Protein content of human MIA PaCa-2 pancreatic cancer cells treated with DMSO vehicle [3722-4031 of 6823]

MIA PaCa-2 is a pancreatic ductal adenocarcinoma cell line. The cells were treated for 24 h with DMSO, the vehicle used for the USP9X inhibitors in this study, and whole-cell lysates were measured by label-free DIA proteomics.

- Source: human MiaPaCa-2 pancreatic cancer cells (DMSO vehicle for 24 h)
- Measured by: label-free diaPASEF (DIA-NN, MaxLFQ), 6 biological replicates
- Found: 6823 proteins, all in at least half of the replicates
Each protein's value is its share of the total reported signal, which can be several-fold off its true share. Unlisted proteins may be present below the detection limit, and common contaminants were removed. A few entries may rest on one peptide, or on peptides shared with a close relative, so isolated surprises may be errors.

CHMP6 [Q96FZ7]: 30 ppm; TAPBP [O15533]: 30 ppm; PPP4R2 [Q9NY27]: 30 ppm; AAK1 [Q2M2I8]: 30 ppm; ERGIC2 [Q96RQ1]: 30 ppm; HDHD3 [Q9BSH5]: 30 ppm; TOE1 [Q96GM8]: 30 ppm; MSRB2 [Q9Y3D2]: 30 ppm; HDAC6 [Q9UBN7]: 30 ppm; STRN [O43815]: 30 ppm; SMARCD2 [Q92925]: 30 ppm; TEFM [Q96QE5]: 30 ppm; VPS11 [Q9H270]: 30 ppm; OSGEP [Q9NPF4]: 30 ppm; AIDA [Q96BJ3]: 30 ppm; STRN3 [Q13033]: 30 ppm; MTRES1 [Q9P0P8]: 30 ppm; GNB1L [Q9BYB4]: 30 ppm; F11R [Q9Y624]: 30 ppm; ACYP1 [P07311]: 29 ppm; ZC3H4 [Q9UPT8]: 29 ppm; UBP1 [Q9NZI7]: 29 ppm; YY1 [P25490]: 29 ppm; CNOT10 [Q9H9A5]: 29 ppm; SCAF11 [Q99590]: 29 ppm; TTI1 [O43156]: 29 ppm; SHTN1 [A0MZ66]: 29 ppm; ALG1 [Q9BT22]: 29 ppm.
TACC2 [O95359]: 29 ppm; TMEM201 [Q5SNT2]: 29 ppm; NCBP2AS2 [Q69YL0]: 29 ppm; NCOR1 [O75376]: 29 ppm; ARG2 [P78540]: 29 ppm; AHCYL2 [Q96HN2]: 29 ppm; NOSIP [Q9Y314]: 29 ppm; SLC35E1 [Q96K37]: 29 ppm; OXNAD1 [Q96HP4]: 29 ppm; CHMP2B [Q9UQN3]: 29 ppm; CCDC93 [Q567U6]: 29 ppm; NFKB1 [P19838]: 29 ppm; MARVELD2 [Q8N4S9]: 29 ppm, detected in 5 of 6; PIGT [Q969N2]: 29 ppm; RNF40 [O75150]: 29 ppm; DNAH2 [Q9P225]: 29 ppm; POLI [Q9UNA4]: 29 ppm, detected in 5 of 6; RAMAC [Q9BTL3]: 29 ppm; TNS2/TNS3 [Q63HR2]: 29 ppm; SLC23A3 [Q6PIS1]: 29 ppm, detected in 3 of 6; CUSTOS [Q96C57]: 29 ppm; COQ3 [Q9NZJ6]: 29 ppm; KDELR3 [O43731]: 29 ppm; MET/SRC/FRK [P08581]: 29 ppm; PBXIP1 [Q96AQ6]: 29 ppm; PEX6 [Q13608]: 29 ppm; WARS2 [Q9UGM6]: 29 ppm; RIC1 [Q4ADV7]: 29 ppm, detected in 5 of 6.
DIP2A/DIP2B [Q14689]: 29 ppm; CRYZL1 [O95825]: 29 ppm; ASB6 [Q9NWX5]: 29 ppm; REEP6 [Q96HR9]: 29 ppm; BIRC6 [Q9NR09]: 29 ppm; GPATCH8 [Q9UKJ3]: 29 ppm; FBXL12 [Q9NXK8]: 29 ppm; NFXL1 [Q6ZNB6]: 29 ppm; HSPA12A [O43301]: 29 ppm; DNASE2 [O00115]: 29 ppm; FRG1 [Q14331]: 29 ppm; CHD2 [O14647]: 29 ppm; MLH1 [P40692]: 29 ppm; FBXO7 [Q9Y3I1]: 29 ppm; BAIAP2 [Q9UQB8]: 29 ppm; HEBP2 [Q9Y5Z4]: 29 ppm; TRRAP [Q9Y4A5]: 29 ppm; CLCN5 [P51795]: 29 ppm; HMG20A [Q9NP66]: 29 ppm; KIFBP [Q96EK5]: 29 ppm; TARBP1 [Q13395]: 29 ppm; DHX40 [Q8IX18]: 29 ppm; SLC4A1AP [Q9BWU0]: 29 ppm; WDHD1 [O75717]: 29 ppm; KIF4A [O95239]: 29 ppm; NUB1 [Q9Y5A7]: 29 ppm; CMTM6 [Q9NX76]: 29 ppm; TP53RK [Q96S44]: 29 ppm.
GSK3B [P49841]: 29 ppm; UBAP2 [Q5T6F2]: 28 ppm; IMPA2 [O14732]: 28 ppm; B3GAT3 [O94766]: 28 ppm; RFC1 [P35251]: 28 ppm; CMTR1 [Q8N1G2]: 28 ppm; SLC31A1 [O15431]: 28 ppm; SRFBP1 [Q8NEF9]: 28 ppm; P3H3 [Q8IVL6]: 28 ppm; MYO1E [Q12965]: 28 ppm; DDI2 [Q5TDH0]: 28 ppm; SH3PXD2B [A1X283]: 28 ppm; SIL1 [Q9H173]: 28 ppm; POLR1F [Q3B726]: 28 ppm; PXMP2 [Q9NR77]: 28 ppm; IFIT3 [O14879]: 28 ppm; MT-ND2 [P03891]: 28 ppm; MED6 [O75586]: 28 ppm; DBI [P07108]: 28 ppm; GET1 [O00258]: 28 ppm; COMMD4 [Q9H0A8]: 28 ppm; MSI2 [Q96DH6]: 28 ppm; YIPF3 [Q9GZM5]: 28 ppm; CPD [O75976]: 28 ppm; LDHB [P07195]: 28 ppm; GK [P32189]: 28 ppm; FAM133B/FAM133A [Q5BKY9]: 28 ppm; PTCD1 [O75127]: 28 ppm.
FMC1 [Q96HJ9]: 28 ppm; SRC [P12931]: 28 ppm; UBIAD1 [Q9Y5Z9]: 28 ppm; VTI1A [Q96AJ9]: 28 ppm; USP13 [Q92995]: 28 ppm; CHMP3 [Q9Y3E7]: 28 ppm; RAB3D/RAP1B/RAP1A [O95716]: 28 ppm; CTSL [P07711]: 28 ppm; FADS2 [O95864]: 28 ppm; FRA10AC1 [Q70Z53]: 28 ppm; DCTN3 [O75935]: 28 ppm; LETMD1 [Q6P1Q0]: 28 ppm; CAMK2D [Q13557]: 28 ppm; OVCA2 [Q8WZ82]: 28 ppm; PIGW [Q7Z7B1]: 28 ppm; TOMM40L [Q969M1]: 28 ppm; PNKP [Q96T60]: 28 ppm; IFI35 [P80217]: 28 ppm; PLSCR3 [Q9NRY6]: 28 ppm; METTL16 [Q86W50]: 28 ppm; TNFRSF6B [O95407]: 28 ppm; VAMP3 [Q15836]: 28 ppm; EHMT2 [Q96KQ7]: 28 ppm; BICRA [Q9NZM4]: 28 ppm; PDLIM4 [P50479]: 28 ppm; SNX8 [Q9Y5X2]: 28 ppm; GHDC [Q8N2G8]: 28 ppm; RINT1 [Q6NUQ1]: 28 ppm.
CDK6 [Q00534]: 28 ppm; ADAM17 [P78536]: 28 ppm; TMED1 [Q13445]: 28 ppm; KIAA2013 [Q8IYS2]: 28 ppm; DUSP12 [Q9UNI6]: 28 ppm; DPH1 [Q9BZG8]: 28 ppm; DCAF8 [Q5TAQ9]: 28 ppm; RTN4IP1 [Q8WWV3]: 28 ppm; CYBA [P13498]: 28 ppm; MCM3AP [O60318]: 28 ppm; SCART1 [Q4G0T1]: 28 ppm; CETN2 [P41208]: 28 ppm; DPY19L3 [Q6ZPD9]: 28 ppm, detected in 5 of 6; GMEB2/GMEB1 [Q9UKD1]: 28 ppm; WDR6 [Q9NNW5]: 28 ppm; COL6A3 [P12111]: 28 ppm; PRCP [P42785]: 28 ppm; PEX5 [P50542]: 28 ppm; LRRC8E [Q6NSJ5]: 27 ppm; BMI1/PCGF2 [P35226]: 27 ppm; SNX14 [Q9Y5W7]: 27 ppm; NXN [Q6DKJ4]: 27 ppm; PLCG1 [P19174]: 27 ppm; AAR2 [Q9Y312]: 27 ppm; USP28 [Q96RU2]: 27 ppm; AKT1S1 [Q96B36]: 27 ppm; CNOT9 [Q92600]: 27 ppm; IRS1 [P35568]: 27 ppm.
ZNF148 [Q9UQR1]: 27 ppm; CEP250 [Q9BV73]: 27 ppm; GGT1 [P19440]: 27 ppm; TEAD4 [Q15561]: 27 ppm, detected in 5 of 6; PLPP2 [O43688]: 27 ppm; CMIP [Q8IY22]: 27 ppm; MIOS [Q9NXC5]: 27 ppm; FNBP1 [Q96RU3]: 27 ppm; BPTF [Q12830]: 27 ppm; ECSIT [Q9BQ95]: 27 ppm; MAP7D3 [Q8IWC1]: 27 ppm; YIF1A [O95070]: 27 ppm; FBXL20 [Q96IG2]: 27 ppm; FTO [Q9C0B1]: 27 ppm; LZTFL1 [Q9NQ48]: 27 ppm; CC2D1A [Q6P1N0]: 27 ppm; BBS4 [Q96RK4]: 27 ppm, detected in 5 of 6; NSMCE3 [Q96MG7]: 27 ppm; EML2 [O95834]: 27 ppm; NDC1 [Q9BTX1]: 27 ppm; ZNF346 [Q9UL40]: 27 ppm; ANAPC1 [Q9H1A4]: 27 ppm; WASH3P/WASH2P [C4AMC7]: 27 ppm; KIF7 [Q2M1P5]: 27 ppm; PIR [O00625]: 27 ppm; UBE2A [P49459]: 27 ppm; TUT4/TUT7 [Q5TAX3]: 27 ppm; ACTR10 [Q9NZ32]: 27 ppm.
NFU1 [Q9UMS0]: 27 ppm; CHD1L [Q86WJ1]: 27 ppm; OPTN [Q96CV9]: 27 ppm; DEF6 [Q9H4E7]: 27 ppm; RPTOR [Q8N122]: 27 ppm; NFATC2IP [Q8NCF5]: 27 ppm; CCDC71L [Q8N9Z2]: 27 ppm; POLR2C [P19387]: 27 ppm; TRMT11 [Q7Z4G4]: 27 ppm; CDC42BPA/CDC42BPB [Q5VT25]: 27 ppm; ITM2B [Q9Y287]: 27 ppm; ERAP1 [Q9NZ08]: 27 ppm; PCNT [O95613]: 27 ppm; FIS1 [Q9Y3D6]: 27 ppm; MYO9A/MYO9B [B2RTY4]: 27 ppm; NSRP1 [Q9H0G5]: 27 ppm; VPS41 [P49754]: 27 ppm; TERF2IP [Q9NYB0]: 27 ppm; FRMD8 [Q9BZ67]: 27 ppm; C19orf53 [Q9UNZ5]: 27 ppm; HTT [P42858]: 27 ppm; PLS1 [Q14651]: 27 ppm; RABEP1 [Q15276]: 27 ppm; CHMP7 [Q8WUX9]: 27 ppm; PTX3 [P26022]: 27 ppm; MED14 [O60244]: 27 ppm; SMG7 [Q92540]: 27 ppm; SMG9 [Q9H0W8]: 27 ppm.
BIN3 [Q9NQY0]: 27 ppm; SLC39A7 [Q92504]: 27 ppm; JUN [P05412]: 27 ppm; AVL9 [Q8NBF6]: 27 ppm; NDUFA5 [Q16718]: 27 ppm; GGH [Q92820]: 27 ppm; ZNHIT6 [Q9NWK9]: 27 ppm; XPC [Q01831]: 27 ppm; PEX1 [O43933]: 27 ppm; DOCK6/DOCK7 [Q96HP0]: 27 ppm; SIRT6 [Q8N6T7]: 27 ppm; IFIT1 [P09914]: 27 ppm; MYO9B [Q13459]: 27 ppm; PPP3R1 [P63098]: 27 ppm; MICALL1 [Q8N3F8]: 27 ppm; MTA1 [Q13330]: 26 ppm; GDAP2 [Q9NXN4]: 26 ppm; GTF2B [Q00403]: 26 ppm; AFF4 [Q9UHB7]: 26 ppm; RELCH [Q9P260]: 26 ppm; TRIM32 [Q13049]: 26 ppm; CCDC83 [Q8IWF9]: 26 ppm, detected in 5 of 6; DCK [P27707]: 26 ppm; FN3KRP [Q9HA64]: 26 ppm; DHFR [P00374]: 26 ppm; VPS52 [Q8N1B4]: 26 ppm; MIEF1 [L0R8F8]: 26 ppm; PPP3CC [P48454]: 26 ppm.
LAMB1 [P07942]: 26 ppm; ANAPC15 [P60006]: 26 ppm; DHPS [P49366]: 26 ppm; TMEM165 [Q9HC07]: 26 ppm; PHF14 [O94880]: 26 ppm; TAGLN [Q01995]: 26 ppm; CCDC51 [Q96ER9]: 26 ppm; NEDD4L [Q96PU5]: 26 ppm; GIT1 [Q9Y2X7]: 26 ppm; CUTC [Q9NTM9]: 26 ppm; TM4SF18 [Q96CE8]: 26 ppm; SYTL4 [Q96C24]: 26 ppm, detected in 5 of 6; TFIP11 [Q9UBB9]: 26 ppm; KYAT1 [Q16773]: 26 ppm; LAPTM4A [Q15012]: 26 ppm; PTDSS2 [Q9BVG9]: 26 ppm; CGAS [Q8N884]: 26 ppm; ZNF280C [Q8ND82]: 26 ppm; SYNRG [Q9UMZ2]: 26 ppm; SLC67A1 [Q96BI1]: 26 ppm; FNDC3B [Q53EP0]: 26 ppm; GOLM1 [Q8NBJ4]: 26 ppm; MGST2 [Q99735]: 26 ppm; GPR107 [Q5VW38]: 26 ppm; LRSAM1 [Q6UWE0]: 26 ppm; ALG6 [Q9Y672]: 26 ppm; TMEM87B [Q96K49]: 26 ppm; PFDN1 [O60925]: 26 ppm.
DDX19B [Q9UMR2]: 26 ppm; OSMR [Q99650]: 26 ppm; GGA1 [Q9UJY5]: 26 ppm; ROMO1 [P60602]: 26 ppm; FHOD1 [Q9Y613]: 26 ppm; HIP1 [O00291]: 26 ppm; ELP6 [Q0PNE2]: 26 ppm; HS2ST1 [Q7LGA3]: 26 ppm; NDUFAF5 [Q5TEU4]: 26 ppm; FAM118B [Q9BPY3]: 26 ppm; NOPCHAP1 [Q8N5I9]: 26 ppm; MPRIP [Q6WCQ1]: 26 ppm; ATG12 [O94817]: 26 ppm; TTC27 [Q6P3X3]: 26 ppm; DEGS1 [O15121]: 26 ppm; EPS8L2 [Q9H6S3]: 26 ppm; VPS51 [Q9UID3]: 26 ppm; VPS26B [Q4G0F5]: 26 ppm; COG6 [Q9Y2V7]: 26 ppm; PPIL3 [Q9H2H8]: 26 ppm; UFSP2 [Q9NUQ7]: 26 ppm; KIF3B [O15066]: 26 ppm; MYO3B [Q8WXR4]: 26 ppm; UTRN [P46939]: 26 ppm; SLCO4A1 [Q96BD0]: 26 ppm; MRS2 [Q9HD23]: 26 ppm; ZNF768 [Q9H5H4]: 26 ppm; FAIM [Q9NVQ4]: 26 ppm.
LGALS3BP [Q08380]: 26 ppm; ATRAID [Q6UW56]: 26 ppm.